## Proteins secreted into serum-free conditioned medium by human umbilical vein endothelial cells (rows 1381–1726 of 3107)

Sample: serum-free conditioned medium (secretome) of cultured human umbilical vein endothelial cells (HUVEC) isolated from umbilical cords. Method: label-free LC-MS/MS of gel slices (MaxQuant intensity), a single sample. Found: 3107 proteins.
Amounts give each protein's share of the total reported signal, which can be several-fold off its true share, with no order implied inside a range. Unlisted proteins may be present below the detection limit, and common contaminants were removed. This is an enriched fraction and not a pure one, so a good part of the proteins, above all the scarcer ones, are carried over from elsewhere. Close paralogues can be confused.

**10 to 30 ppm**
ADAM15 [Q13444]
ADAM17 [P78536]
ADGRL2 [O95490]
ADI1 [Q9BV57]
ADISSP [Q9GZN8]
AGA [P20933]
AGFG1 [P52594]
AHCYL1/AHCYL2 [O43865]
AIP [O00170]
ALDH18A1 [P54886]
ANKFY1 [Q9P2R3]
AP2S1 [P53680]
APPL1 [Q9UKG1]
ARFIP1 [P53367]
ARHGAP18 [Q8N392]
ARIH1 [Q9Y4X5]
ARL3 [P36405]
ARPC5L [Q9BPX5]
ARRB1 [P49407]
ART4 [Q93070]
ATP1B3 [P54709]
ATP6V1C1 [P21283]
ATP6V1E1 [P36543]
ATP6V1G1 [O75348]
B3GAT3 [O94766]
B4GALT4 [O60513]
BAX [Q07812]
BCAM [P50895]
BDNF [P23560]
BIN1 [O00499]
BMP4 [P12644]
BNIP1 [Q12981]
BRCC3 [P46736]
BST1 [Q10588]
BTF3 [P20290]
C11orf68 [Q9H3H3]
CAMK2D [Q13557]
CAST [P20810]
CAV1 [Q03135]
CBX1 [P83916]
CBX5 [P45973]
CCDC124 [Q96CT7]
CCDC25 [Q86WR0]
CCS [O14618]
CD151 [P48509]
CD46 [P15529]
CD55 [P08174]
CD81 [P60033]
CDK1 [P06493]
CDK17 [Q00537]
CHMP1B [Q7LBR1]
CHMP3 [Q9Y3E7]
CHST14 [Q8NCH0]
CIAO1 [O76071]
CIRBP [Q14011]
CKAP5 [Q14008]
CLEC11A [Q9Y240]
CLINT1 [Q14677]
CMAS [Q8NFW8]
CNN1 [P51911]
CNRIP1 [Q96F85]
COLGALT1 [Q8NBJ5]
CP [P00450]
CRELD2 [Q6UXH1]
CRYZL1 [O95825]
CSK [P41240]
CTSS [P25774]
DAB2 [P98082]
DAPK3 [O43293]
DCBLD2 [Q96PD2]
DCK [P27707]
DDX21 [Q9NR30]
DDX39A [O00148]
DIS3 [Q9Y2L1]
DLST [P36957]
DNAJA1 [P31689]
DNAJC10 [Q8IXB1]
DNAJC13 [O75165]
DNAJC9 [Q8WXX5]
DNM1L [O00429]
DNMT1 [P26358]
DPP7 [Q9UHL4]
DRG1 [Q9Y295]
DTD1 [Q8TEA8]
DYNC1LI1 [Q9Y6G9]
ECI1 [P42126]
EHD2 [Q9NZN4]
EIF2B3 [Q9NR50]
ELN [P15502]
EML2 [O95834]
EML3 [Q32P44]
EOGT [Q5NDL2]
EPHA4 [P54764]
EPHB2 [P29323]
ESAM [Q96AP7]
ETFA [P13804]
ETHE1 [O95571]
EWSR1 [Q01844]
EXOSC7 [Q15024]
F11R [Q9Y624]
FABP4 [P15090]
FAM50A [Q14320]
FAM98B [Q52LJ0]
FEN1 [P39748]
FHL3 [Q13643]
FKBP9 [O95302]
FNBP1L [Q5T0N5]
FNTA [P49354]
FTL [P02792]
GALC [P54803]
GALE [Q14376]
GALNS [P34059]
GALNT6 [Q8NCL4]
GBP2 [P32456]
GCNT1 [Q02742]
GDF7 [Q7Z4P5]
GEMIN5 [Q8TEQ6]
GFRA1 [P56159]
GLIPR2 [Q9H4G4]
GLS [O94925]
GMPR [P36959]
GNA11 [P29992]
GNAI3 [P08754]
GOLGA4 [Q13439]
GOLGB1 [Q14789]
GPX1 [P07203]
GPX4 [P36969]
GSTT1 [P30711]
HAT1 [O14929]
HDAC1 [Q13547]
HEBP1 [Q9NRV9]
HERC4 [Q5GLZ8]
HIBADH [P31937]
HMBS [P08397]
HNRNPH2 [P55795]
HNRNPH3 [P31942]
HOOK3 [Q86VS8]
HSPA2 [P54652]
HUWE1 [Q7Z6Z7]
IAH1 [Q2TAA2]
IDS [P22304]
IDUA [P35475]
IFT25 [Q9Y547]
IL4I1 [Q96RQ9]
ILK [Q13418]
INF2 [Q27J81]
ITGAV [P06756]
ITPA [Q9BY32]
JPT2 [Q9H910]
KIFBP [Q96EK5]
KPNA6/KPNA5 [O60684]
LACTB2 [Q53H82]
LAMC2 [Q13753]
LGALS3BP [Q08380]
LMAN1 [P49257]
LPP [Q93052]
LRPPRC [P42704]
LRRC17 [Q8N6Y2]
LUC7L2/FMC1 [Q9Y383]
MACROH2A1 [O75367]
MAP4K4 [O95819]
MARS1 [P56192]
MCM2 [P49736]
MCM6 [Q14566]
MDK [P21741]
ME2 [P23368]
MGAT5 [Q09328]
MGP [P08493]
MICA [Q29983]
MIX23 [Q4VC31]
MRC2 [Q9UBG0]
MTDH [Q86UE4]
MTPN [P58546]
MVD [P53602]
MYL9 [P24844]
MYLK [Q15746]
MYO6 [Q9UM54]
NAA25 [Q14CX7]
NAPRT [Q6XQN6]
NASP [P49321]
NEK7 [Q8TDX7]
NHERF1 [O14745]
NHLRC2 [Q8NBF2]
NIF3L1 [Q9GZT8]
NIPSNAP3A [Q9UFN0]
NIT1 [Q86X76]
NME3 [Q13232]
NOP58 [Q9Y2X3]
NOTCH1 [P46531]
NPPB [P16860]
NRG1 [Q02297]
NRP2 [O60462]
NT5DC1 [Q5TFE4]
NUCKS1 [Q9H1E3]
NUDCD2 [Q8WVJ2]
NUDT4 [Q9NZJ9]
NUMA1 [Q14980]
NUP37 [Q8NFH4]
NUP93 [Q8N1F7]
NUTF2 [P61970]
OAF [Q86UD1]
OAT [P04181]
OPA1 [O60313]
OPTN [Q96CV9]
OSBP [P22059]
OSGEP [Q9NPF4]
OSTF1 [Q92882]
OVCA2 [Q8WZ82]
OXCT1 [P55809]
P4HA2 [O15460]
PALMD [Q9NP74]
PCNP [Q8WW12]
PDCD5 [O14737]
PDCL3 [Q9H2J4]
PDGFA [P04085]
PFDN4 [Q9NQP4]
PFKL [P17858]
PHPT1 [Q9NRX4]
PIN4 [Q9Y237]
PLAU [P00749]
PLD3 [Q8IV08]
PLRG1 [O43660]
PLXNA2 [O75051]
PLXNB2 [O15031]
PMPCA [Q10713]
PMPCB [O75439]
PNPT1 [Q8TCS8]
POLDIP2 [Q9Y2S7]
POLR2E [P19388]
POLR2G [P62487]
POLR2H [P52434]
PPAT [Q06203]
PPCS [Q9HAB8]
PPIL3 [Q9H2H8]
PPM1G [O15355]
PPME1 [Q9Y570]
PPP1CB [P62140]
PPP1R14B [Q96C90]
PPP6C [O00743]
PREPL [Q4J6C6]
PRKDC [P78527]
PRNP [P04156]
PROS1 [P07225]
PRPF8 [Q6P2Q9]
PRPS2 [P11908]
PRRC1 [Q96M27]
PRRC2C [Q9Y520]
PSMF1 [Q92530]
PSMG2 [Q969U7]
PTK2 [Q05397]
PTPRS [Q13332]
PUDP [Q08623]
PURB [Q96QR8]
PWP1 [Q13610]
QSOX2 [Q6ZRP7]
RAB32 [Q13637]
RAB4A [P20338]
RAD23A [P54725]
RAE1 [P78406]
RANBP3 [Q9H6Z4]
RAP2B [P61225]
RFLNA [Q6ZTI6]
RIC8A [Q9NPQ8]
RILPL1 [Q5EBL4]
RMDN1 [Q96DB5]
RMDN3 [Q96TC7]
RNASET2 [O00584]
RPA2 [P15927]
RPL23A [P62750]
RPL7 [P18124]
RPL7A [P62424]
RPN1 [P04843]
RPS13 [P62277]
RPS19 [P39019]
RPS4X [P62701]
RPS5 [P46782]
RPS6 [P62753]
RPS8 [P62241]
RPS9 [P46781]
RRAGA/RRAGB [Q7L523]
RRAGC/RRAGD [Q9HB90]
RTN3 [O95197]
S100A8 [P05109]
SCLY [Q96I15]
SCPEP1 [Q9HB40]
SEPTIN10 [Q9P0V9]
SEPTIN6 [Q14141]
SERPING1 [P05155]
SF3B6 [Q9Y3B4]
SH3GLB1 [Q9Y371]
SLC16A3 [O15427]
SLC39A10 [Q9ULF5]
SLIT3 [O75094]
SMAP1 [Q8IYB5]
SMARCAD1 [Q9H4L7]
SMARCC2 [Q8TAQ2]
SMC3 [Q9UQE7]
SMYD5 [Q6GMV2]
SNCA [P37840]
SNRPD1 [P62314]
SPAG9 [O60271]
SPRYD4 [Q8WW59]
SRP14 [P37108]
SRPX [P78539]
SRSF9 [Q13242]
STAM2 [O75886]
STRN [O43815]
STRN3 [Q13033]
STXBP1 [P61764]
SUCLG1 [P53597]
SULF2 [Q8IWU5]
TBC1D23 [Q9NUY8]
TCN2 [P20062]
TEK [Q02763]
TNFSF15 [O95150]
TOP1 [P11387]
TRAPPC3 [O43617]
TRIM16 [O95361]
TSPAN8 [P19075]
TTLL12 [Q14166]
TXLNA [P40222]
TXNDC12 [O95881]
TXNDC17 [Q9BRA2]
TXNRD2 [Q9NNW7]
UBAP2L [Q14157]
UBE2H [P62256]
UBE2V2 [Q15819]
UBFD1 [O14562]
UBTF [P17480]
UFL1 [O94874]
USP15 [Q9Y4E8]
USP39 [Q53GS9]
UXS1 [Q8NBZ7]
VAMP7 [P51809]
VEGFC [P49767]
VPS4B [O75351]
WBP11 [Q9Y2W2]
WDR5 [P61964]
WDR77 [Q9BQA1]
WDR82 [Q6UXN9]
XPO7 [Q9UIA9]
XPOT [O43592]
XXYLT1 [Q8NBI6]
YTHDF2 [Q9Y5A9]
ZNF207 [O43670]
ZPR1 [O75312]